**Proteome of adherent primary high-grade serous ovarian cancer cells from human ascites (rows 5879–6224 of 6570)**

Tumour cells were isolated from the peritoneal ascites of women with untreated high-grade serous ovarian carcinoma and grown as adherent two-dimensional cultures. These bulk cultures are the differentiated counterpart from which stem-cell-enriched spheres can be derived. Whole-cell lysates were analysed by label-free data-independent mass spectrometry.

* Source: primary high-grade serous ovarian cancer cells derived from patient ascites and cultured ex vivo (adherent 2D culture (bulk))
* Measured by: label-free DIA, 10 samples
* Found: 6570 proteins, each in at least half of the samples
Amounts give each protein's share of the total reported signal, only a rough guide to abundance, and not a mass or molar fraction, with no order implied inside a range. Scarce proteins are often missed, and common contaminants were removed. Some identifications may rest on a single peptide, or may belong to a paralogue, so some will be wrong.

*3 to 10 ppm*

| Gene name | Name |
| --- | --- |
| ABCC10 | ATP-binding cassette sub-family C member 10 |
| ABCD4 | Lysosomal cobalamin transporter ABCD4 |
| ABHD6 | Monoacylglycerol lipase ABHD6 |
| ACBD4 | Acyl-CoA-binding domain-containing protein 4 |
| ACBD6 | Acyl-CoA-binding domain-containing protein 6 |
| ACP3 | Prostatic acid phosphatase |
| ADGRG2 | Adhesion G-protein coupled receptor G2 |
| ADGRG6 | Adhesion G-protein coupled receptor G6 |
| AKAP1 | A-kinase anchor protein 1, mitochondrial |
| ALG13 | UDP-N-acetylglucosamine transferase subunit ALG13 |
| AMOTL2 | Angiomotin-like protein 2 |
| ANGEL2 | Protein angel homolog 2 |
| ANKRD16 | Ankyrin repeat domain-containing protein 16 |
| AP5Z1 | AP-5 complex subunit zeta-1 |
| APOL1 | Apolipoprotein L1 |
| AQR | RNA helicase aquarius |
| ARHGAP21 | Rho GTPase-activating protein 21 |
| ARHGAP24 | Rho GTPase-activating protein 24 |
| ARHGEF28 | Rho guanine nucleotide exchange factor 28 |
| ASF1A | Histone chaperone ASF1A |
| ATF2 | Cyclic AMP-dependent transcription factor ATF-2 |
| ATF6 | Cyclic AMP-dependent transcription factor ATF-6 alpha |
| ATF6B | Cyclic AMP-dependent transcription factor ATF-6 beta |
| ATG101 | Autophagy-related protein 101 |
| ATG2B | Autophagy-related protein 2 homolog B |
| ATP11B | Phospholipid-transporting ATPase IF |
| ATP7B | Copper-transporting ATPase 2 |
| ATXN3 | Ataxin-3 |
| BHMT | Betaine--homocysteine S-methyltransferase 1 |
| BLTP3B | Bridge-like lipid transfer protein family member 3B |
| BNIP3 | BCL2/adenovirus E1B 19 kDa protein-interacting protein 3 |
| BRD1 | Bromodomain-containing protein 1 |
| C2CD2L | Phospholipid transfer protein C2CD2L |
| C2orf49 | Ashwin |
| C5orf22 | UPF0489 protein C5orf22 |
| C6orf89 | Bombesin receptor-activated protein C6orf89 |
| CACHD1 | VWFA and cache domain-containing protein 1 |
| CADM1 | Cell adhesion molecule 1 |
| CAMSAP2 | Calmodulin-regulated spectrin-associated protein 2 |
| CAPS | Calcyphosin |
| CARD11 | Caspase recruitment domain-containing protein 11 |
| CASP10 | Caspase-10 |
| CBL | E3 ubiquitin-protein ligase CBL |
| CCDC85C | Coiled-coil domain-containing protein 85C |
| CCM2 | Cerebral cavernous malformations 2 protein |
| CCN4 | CCN family member 4 |
| CCNB2 | G2/mitotic-specific cyclin-B2 |
| CCNE1 | G1/S-specific cyclin-E1 |
| CD38 | ADP-ribosyl cyclase/cyclic ADP-ribose hydrolase 1 |
| CD74 | HLA class II histocompatibility antigen gamma chain |
| CD82 | CD82 antigen |
| CDK12 | Cyclin-dependent kinase 12 |
| CDK2AP1 | Cyclin-dependent kinase 2-associated protein 1 |
| CDK5RAP1 | Mitochondrial tRNA methylthiotransferase CDK5RAP1 |
| CHD1 | Chromodomain-helicase-DNA-binding protein 1 |
| CHD1L | Chromodomain-helicase-DNA-binding protein 1-like |
| CHRAC1 | Chromatin accessibility complex protein 1 |
| CIZ1 | Cip1-interacting zinc finger protein |
| CKAP2 | Cytoskeleton-associated protein 2 |
| CLASRP | CLK4-associating serine/arginine rich protein |
| CLCN5 | H(+)/Cl(-) exchange transporter 5 |
| CLCN6 | H(+)/Cl(-) exchange transporter 6 |
| CNOT6L/CNOT6 | CCR4-NOT transcription complex subunit 6-like |
| CNST | Consortin |
| COA1 | Cytochrome c oxidase assembly factor 1 homolog |
| COL4A4 | Collagen alpha-4(IV) chain |
| COMTD1 | Catechol O-methyltransferase domain-containing protein 1 |
| COQ9 | Ubiquinone biosynthesis protein COQ9, mitochondrial |
| CORO2A | Coronin-2A |
| CPNE7 | Copine-7 |
| CPNE8 | Copine-8 |
| CPT1C | Palmitoyl thioesterase CPT1C |
| CSRP2 | Cysteine and glycine-rich protein 2 |
| CTNNAL1 | Alpha-catulin |
| CUL7 | Cullin-7 |
| CYLD | Ubiquitin carboxyl-terminal hydrolase CYLD |
| DCAF11 | DDB1- and CUL4-associated factor 11 |
| DCUN1D4 | DCN1-like protein 4 |
| DDX55 | ATP-dependent RNA helicase DDX55 |
| DENND5A/DENND5B | DENN domain-containing protein 5A |
| DGCR8 | Microprocessor complex subunit DGCR8 |
| DGKQ | Diacylglycerol kinase theta |
| DHX32 | Putative pre-mRNA-splicing factor ATP-dependent RNA helicase DHX32 |
| DIPK2A | Divergent protein kinase domain 2A |
| DMAP1 | DNA methyltransferase 1-associated protein 1 |
| DMXL2 | DmX-like protein 2 |
| DNAH8 | Dynein axonemal heavy chain 8 |
| DNAJA4 | DnaJ homolog subfamily A member 4 |
| DNMT1 | DNA (cytosine-5)-methyltransferase 1 |
| DOK1 | Docking protein 1 |
| DPAGT1 | UDP-N-acetylglucosamine--dolichyl-phosphate N-acetylglucosaminephosphotransferase |
| DPH2 | 2-(3-amino-3-carboxypropyl)histidine synthase subunit 2 |
| DPP8 | Dipeptidyl peptidase 8 |
| DUS2 | tRNA-dihydrouridine(20) synthase [NAD(P)+]-like |
| DYM | Dymeclin |
| DYNC1I1 | Cytoplasmic dynein 1 intermediate chain 1 |
| DYNC2LI1 | Cytoplasmic dynein 2 light intermediate chain 1 |
| ECT2 | Protein ECT2 |
| EHBP1L1 | EH domain-binding protein 1-like protein 1 |
| EIF4EBP2 | Eukaryotic translation initiation factor 4E-binding protein 2 |
| ELAPOR2 | Endosome/lysosome-associated apoptosis and autophagy regulator family member 2 |
| ENPP5 | Ectonucleotide pyrophosphatase/phosphodiesterase family member 5 |
| ERAL1 | GTPase Era, mitochondrial |
| ERCC1 | DNA excision repair protein ERCC-1 |
| ERCC4 | DNA repair endonuclease XPF |
| ESRP1 | Epithelial splicing regulatory protein 1 |
| FAM107B | Protein FAM107B |
| FAM118B | Protein FAM118B |
| FAM200C | Protein FAM200C |
| FBXL20 | F-box/LRR-repeat protein 20 |
| FBXW11 | F-box/WD repeat-containing protein 11 |
| FERMT3 | Fermitin family homolog 3 |
| FERRY3 | Ferry endosomal RAB5 effector complex subunit 3 |
| FGGY | FGGY carbohydrate kinase domain-containing protein |
| FHL3 | Four and a half LIM domains protein 3 |
| FKRP | Ribitol 5-phosphate transferase FKRP |
| FMNL2 | Formin-like protein 2 |
| FOXO1 | Forkhead box protein O1 |
| FOXP1 | Forkhead box protein P1 |
| GATA6 | Transcription factor GATA-6 |
| GATB | Glutamyl-tRNA(Gln) amidotransferase subunit B, mitochondrial |
| GDF15 | Growth/differentiation factor 15 |
| GGA3 | ADP-ribosylation factor-binding protein GGA3 |
| GGT5 | Glutathione hydrolase 5 proenzyme |
| GLDC | Glycine dehydrogenase (decarboxylating), mitochondrial |
| GLRX2 | Glutaredoxin-2, mitochondrial |
| GMEB2 | Glucocorticoid modulatory element-binding protein 2 |
| GPATCH4 | G patch domain-containing protein 4 |
| GPATCH8 | G patch domain-containing protein 8 |
| GPC4 | Glypican-4 |
| GRK4 | G protein-coupled receptor kinase 4 |
| GRK5/GRK6 | G protein-coupled receptor kinase 5 |
| GSTM4 | Glutathione S-transferase Mu 4 |
| GTF2H1 | General transcription factor IIH subunit 1 |
| GTF2H4 | General transcription factor IIH subunit 4 |
| GTF3C1 | General transcription factor 3C polypeptide 1 |
| GTPBP2 | GTP-binding protein 2 |
| HELZ2 | 3'-5' exoribonuclease HELZ2 |
| HERC1 | Probable E3 ubiquitin-protein ligase HERC1 |
| HERPUD1 | Homocysteine-responsive endoplasmic reticulum-resident ubiquitin-like domain member 1 protein |
| HIP1R | Huntingtin-interacting protein 1-related protein |
| HLA-F | HLA class I histocompatibility antigen, alpha chain F |
| HLTF | Helicase-like transcription factor |
| HMGCR | 3-hydroxy-3-methylglutaryl-coenzyme A reductase |
| HPS3 | BLOC-2 complex member HPS3 |
| HPS6 | BLOC-2 complex member HPS6 |
| HTT | Huntingtin |
| HVCN1 | Voltage-gated hydrogen channel 1 |
| ID1 | DNA-binding protein inhibitor ID-1 |
| IFI44 | Interferon-induced protein 44 |
| IFT20 | Intraflagellar transport protein 20 homolog |
| IFT74 | Intraflagellar transport protein 74 homolog |
| IL17RA | Interleukin-17 receptor A |
| IL1RN | Interleukin-1 receptor antagonist protein |
| IL4I1 | L-amino-acid oxidase |
| ING4 | Inhibitor of growth protein 4 |
| INTS1 | Integrator complex subunit 1 |
| INTS12 | Integrator complex subunit 12 |
| INTS9 | Integrator complex subunit 9 |
| IPO11 | Importin-11 |
| IRAK3 | Interleukin-1 receptor-associated kinase 3 |
| IRF2 | Interferon regulatory factor 2 |
| IRF3 | Interferon regulatory factor 3 |
| KDM3B | Lysine-specific demethylase 3B |
| KICS2 | KICSTOR subunit 2 |
| KIF13A | Kinesin-like protein KIF13A |
| KLHL4 | Kelch-like protein 4 |
| KSR1 | Kinase suppressor of Ras 1 |
| LARP1B | La-related protein 1B |
| LHFPL2 | LHFPL tetraspan subfamily member 2 protein |
| LIMS3/LIMS4 | LIM and senescent cell antigen-like-containing domain protein 3 |
| LMO4 | LIM domain transcription factor LMO4 |
| LRATD2 | Protein LRATD2 |
| LRWD1 | Leucine-rich repeat and WD repeat-containing protein 1 |
| LTV1 | Protein LTV1 homolog |
| MAGED4 | Melanoma-associated antigen D4 |
| MALSU1 | Mitochondrial assembly of ribosomal large subunit protein 1 |
| MAP3K2 | Mitogen-activated protein kinase kinase kinase 2 |
| MAPK7 | Mitogen-activated protein kinase 7 |
| MAPKAP1 | Target of rapamycin complex 2 subunit MAPKAP1 |
| MARF1 | Meiosis regulator and mRNA stability factor 1 |
| MARK3 | MAP/microtubule affinity-regulating kinase 3 |
| MED24 | Mediator of RNA polymerase II transcription subunit 24 |
| MED9 | Mediator of RNA polymerase II transcription subunit 9 |
| MEF2D | Myocyte-specific enhancer factor 2D |
| METTL2B | tRNA N(3)-cytidine methyltransferase METTL2B |
| MGAT5 | Alpha-1,6-mannosylglycoprotein 6-beta-N-acetylglucosaminyltransferase A |
| MIOS | GATOR2 complex protein MIOS |
| MKRN1 | E3 ubiquitin-protein ligase makorin-1 |
| MNAT1 | CDK-activating kinase assembly factor MAT1 |
| MOCOS | Molybdenum cofactor sulfurase |
| MOSPD1 | Motile sperm domain-containing protein 1 |
| MPG | DNA-3-methyladenine glycosylase |
| MSH3 | DNA mismatch repair protein Msh3 |
| MTSS1 | Protein MTSS 1 |
| NAGPA | N-acetylglucosamine-1-phosphodiester alpha-N-acetylglucosaminidase |
| NCAM1 | Neural cell adhesion molecule 1 |
| NDRG2 | Protein NDRG2 |
| NFAT5 | Nuclear factor of activated T-cells 5 |
| NOM1 | Nucleolar MIF4G domain-containing protein 1 |
| NPRL3 | GATOR1 complex protein NPRL3 |
| NR3C1 | Glucocorticoid receptor |
| NSMCE3 | Non-structural maintenance of chromosomes element 3 homolog |
| NT5C3A | Cytosolic 5'-nucleotidase 3A |
| NUDT10/NUDT11 | Diphosphoinositol polyphosphate phosphohydrolase 3-alpha |
| NUDT18 | 8-oxo-dGDP phosphatase NUDT18 |
| OAS1 | 2'-5'-oligoadenylate synthase 1 |
| OCC1 | Overexpressed in colon carcinoma 1 protein |
| OFD1 | Centriole and centriolar satellite protein OFD1 |
| OGDHL | 2-oxoglutarate dehydrogenase-like, mitochondrial |
| ORC2 | Origin recognition complex subunit 2 |
| OSCP1 | Protein OSCP1 |
| P2RX4 | P2X purinoceptor 4 |
| PAG1 | Phosphoprotein associated with glycosphingolipid-enriched microdomains 1 |
| PANK2 | Pantothenate kinase 2, mitochondrial |
| PANK3 | Pantothenate kinase 3 |
| PARP10 | Protein mono-ADP-ribosyltransferase PARP10 |
| PAXBP1 | PAX3- and PAX7-binding protein 1 |
| PDZD8 | PDZ domain-containing protein 8 |
| PHF14 | PHD finger protein 14 |
| PHF3 | PHD finger protein 3 |
| PHYHD1 | Phytanoyl-CoA dioxygenase domain-containing protein 1 |
| PI4K2B | Phosphatidylinositol 4-kinase type 2-beta |
| PIGU | GPI-anchor transamidase component PIGU |
| PJA2 | E3 ubiquitin-protein ligase Praja-2 |
| PLEKHA5 | Pleckstrin homology domain-containing family A member 5 |
| PLEKHM1 | Pleckstrin homology domain-containing family M member 1 |
| PLSCR4 | Phospholipid scramblase 4 |
| PNKD | Probable thioesterase PNKD |
| POLA2 | DNA polymerase alpha subunit B |
| POMT2 | Protein O-mannosyl-transferase 2 |
| POU2F1 | POU domain, class 2, transcription factor 1 |
| PPFIBP2 | Liprin-beta-2 |
| PPHLN1 | Periphilin-1 |
| PPTC7 | Protein phosphatase PTC7 homolog |
| PRKAR2B | cAMP-dependent protein kinase type II-beta regulatory subunit |
| PRMT8 | Protein arginine N-methyltransferase 8 |
| PRPF40B | Pre-mRNA-processing factor 40 homolog B |
| PRR11 | Proline-rich protein 11 |
| PRR12 | Proline-rich protein 12 |
| PRRC2B | Protein PRRC2B |
| PTGS2 | Prostaglandin G/H synthase 2 |
| PTPMT1 | Phosphatidylglycerophosphatase and protein-tyrosine phosphatase 1 |
| PXMP2 | Peroxisomal membrane protein 2 |
| RAF1 | RAF proto-oncogene serine/threonine-protein kinase |
| RAPGEF2 | Rap guanine nucleotide exchange factor 2 |
| RASA3 | Ras GTPase-activating protein 3 |
| RASAL2 | Ras GTPase-activating protein nGAP |
| RBKS | Ribokinase |
| RBSN | Rabenosyn-5 |
| RECK | Reversion-inducing cysteine-rich protein with Kazal motifs |
| REEP6 | Receptor expression-enhancing protein 6 |
| REPS2 | RalBP1-associated Eps domain-containing protein 2 |
| REXO4 | RNA exonuclease 4 |
| RNF31 | E3 ubiquitin-protein ligase RNF31 |
| RPAP1 | RNA polymerase II-associated protein 1 |
| RPL37 | Large ribosomal subunit protein eL37 |
| RPS6KA4 | Ribosomal protein S6 kinase alpha-4 |
| RPUSD2 | Pseudouridylate synthase RPUSD2 |
| RREB1 | Ras-responsive element-binding protein 1 |
| S100A1 | Protein S100-A1 |
| S100A14 | Protein S100-A14 |
| SAMD4B | Protein Smaug homolog 2 |
| SAMD8 | Sphingomyelin synthase-related protein 1 |
| SAMD9L | Sterile alpha motif domain-containing protein 9-like |
| SDE2 | Splicing regulator SDE2 |
| SDHD | Succinate dehydrogenase [ubiquinone] cytochrome b small subunit, mitochondrial |
| SECISBP2L | Selenocysteine insertion sequence-binding protein 2-like |
| SELENOK | Selenoprotein K |
| SENP8 | Sentrin-specific protease 8 |
| SERPINB5 | Serpin B5 |
| SESTD1 | SEC14 domain and spectrin repeat-containing protein 1 |
| SETD1A | Histone-lysine N-methyltransferase SETD1A |
| SIK3 | Serine/threonine-protein kinase SIK3 |
| SIN3A | Paired amphipathic helix protein Sin3a |
| SLC16A7 | Monocarboxylate transporter 2 |
| SLC22A4 | Solute carrier family 22 member 4 |
| SLC25A29 | Mitochondrial basic amino acids transporter |
| SLC26A11 | Sodium-independent sulfate anion transporter |
| SLC26A2 | Sulfate transporter |
| SLC35F6 | Solute carrier family 35 member F6 |
| SLC39A6 | Zinc transporter ZIP6 |
| SLC7A5 | Large neutral amino acids transporter small subunit 1 |
| SMPDL3B | Acid sphingomyelinase-like phosphodiesterase 3b |
| SMUG1 | Single-strand selective monofunctional uracil DNA glycosylase |
| SNX16 | Sorting nexin-16 |
| SNX21 | Sorting nexin-21 |
| SOS1 | Son of sevenless homolog 1 |
| SP3 | Transcription factor Sp3 |
| SPG11 | Spatacsin |
| SPIRE1 | Protein spire homolog 1 |
| SPPL2B | Signal peptide peptidase-like 2B |
| SRCAP | Helicase SRCAP |
| STAMBPL1 | AMSH-like protease |
| STK38L | Serine/threonine-protein kinase 38-like |
| STRIP2 | Striatin-interacting protein 2 |
| SYNGR2 | Synaptogyrin-2 |
| TACC3 | Transforming acidic coiled-coil-containing protein 3 |
| TAF10 | Transcription initiation factor TFIID subunit 10 |
| TBCK | TBC domain-containing protein kinase-like protein |
| THAP11 | THAP domain-containing protein 11 |
| THOC5 | THO complex subunit 5 |
| TIMM17A | Mitochondrial import inner membrane translocase subunit Tim17-A |
| TK1 | Thymidine kinase, cytosolic |
| TLN2 | Talin-2 |
| TLR2 | Toll-like receptor 2 |
| TMA16 | Translation machinery-associated protein 16 |
| TMEM62 | Transmembrane protein 62 |
| TMPPE | Transmembrane protein with metallophosphoesterase domain |
| TNC | Tenascin |
| TNRC6B | Trinucleotide repeat-containing gene 6B protein |
| TNS1 | Tensin-1 |
| TRAF3IP2 | E3 ubiquitin ligase TRAF3IP2 |
| TREX1 | Three-prime repair exonuclease 1 |
| TRMT61B | tRNA (adenine(58)-N(1))-methyltransferase, mitochondrial |
| TRRAP | Transformation/transcription domain-associated protein |
| TTC39C | Tetratricopeptide repeat protein 39C |
| TTF2 | Transcription termination factor 2 |
| TTN | Titin |
| TUBAL3 | Tubulin alpha chain-like 3 |
| TVP23B | Golgi apparatus membrane protein TVP23 homolog B |
| TXLNG | Gamma-taxilin |
| UBXN2A | UBX domain-containing protein 2A |
| UCKL1 | Uridine-cytidine kinase-like 1 |
| UTP25 | U3 small nucleolar RNA-associated protein 25 homolog |
| VSIR | V-type immunoglobulin domain-containing suppressor of T-cell activation |
| WASH6P | WAS protein family homolog 6 |
| WDR35 | WD repeat-containing protein 35 |
| WDR54 | WD repeat-containing protein 54 |
| WDR83 | WD repeat domain-containing protein 83 |
| WWP2 | NEDD4-like E3 ubiquitin-protein ligase WWP2 |
| XPO5 | Exportin-5 |
| ZC3H6 | Zinc finger CCCH domain-containing protein 6 |
| ZCRB1 | Zinc finger CCHC-type and RNA-binding motif-containing protein 1 |
| ZER1 | Protein zer-1 homolog |
| ZFAND1 | AN1-type zinc finger protein 1 |
| ZFP36L2 | mRNA decay activator protein ZFP36L2 |
| ZFP91 | E3 ubiquitin-protein ligase ZFP91 |
| ZMYM3 | Zinc finger MYM-type protein 3 |
| ZNF281 | Zinc finger protein 281 |
| ZNF330 | Zinc finger protein 330 |
| ZNF346 | Zinc finger protein 346 |
| ZNF618 | Zinc finger protein 618 |
| ZNF687 | Zinc finger protein 687 |
| ZNFX1 | NFX1-type zinc finger-containing protein 1 |
| ZSCAN18 | Zinc finger and SCAN domain-containing protein 18 |